## prdR Transcriptional regulator, sigma-54-dependent in Clostridioides difficile

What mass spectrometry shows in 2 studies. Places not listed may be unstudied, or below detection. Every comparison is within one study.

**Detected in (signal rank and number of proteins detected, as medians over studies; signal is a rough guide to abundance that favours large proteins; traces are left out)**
• spores [rank 210 of 1100 (1 study)]
• cultured cells [rank 1100 of 1900 (1 study)]
• cultured cells (Clostridioides difficile with Agathobacter rectalis) [rank 1100 of 1700 (1 study)]